== spn3 (Septin homolog spn3), Schizosaccharomyces pombe [P48008] ==

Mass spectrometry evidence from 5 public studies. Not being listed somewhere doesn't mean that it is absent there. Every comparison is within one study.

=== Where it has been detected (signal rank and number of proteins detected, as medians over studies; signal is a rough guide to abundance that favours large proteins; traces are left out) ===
cultured cells [rank 810 of 2400 (4 studies, 800 to 1100)]

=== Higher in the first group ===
Schizosaccharomyces pombe whole-cell lysates | phosphate-free medium for 8 h vs before starvation | 1.3-fold
Schizosaccharomyces pombe whole-cell lysates | phosphate-free medium for 12 h vs before starvation | 1.4-fold
Schizosaccharomyces pombe whole-cell lysates | phosphate-free medium for 24 h vs before starvation | 1.5-fold